== Tc00.1047053510149.140 RNA-binding protein, putative, Trypanosoma cruzi [Q4DHQ1] ==

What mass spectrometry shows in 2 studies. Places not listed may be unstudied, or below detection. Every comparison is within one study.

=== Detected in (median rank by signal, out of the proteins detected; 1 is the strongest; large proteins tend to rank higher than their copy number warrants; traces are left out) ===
epimastigotes  #1500 of 7500 (1 study)
cultured cells  #1600 of 3200 (1 study)
amastigotes  #2400 of 4700 (1 study)

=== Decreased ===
Trypanosoma cruzi CL Brener parasites | amastigote vs epimastigote stage | 2.1x (n=8)
Trypanosoma cruzi Sylvio X10 metacyclic trypomastigotes purified from culture vs Trypanosoma cruzi Sylvio X10 epimastigotes from axenic culture | metacyclic trypomastigotes vs epimastigotes | 3.5x (n=4)
Trypanosoma cruzi Sylvio X10 amastigotes purified from infected H9-C2 cardiomyocyte cultures vs Trypanosoma cruzi Sylvio X10 epimastigotes from axenic culture | amastigotes vs epimastigotes | 3.1x (n=4)
Trypanosoma cruzi Sylvio X10 cell culture-derived trypomastigotes from infected H9-C2 cardiomyocyte cultures vs Trypanosoma cruzi Sylvio X10 epimastigotes from axenic culture | cell-derived trypomastigotes vs epimastigotes | 2.5x (n=4)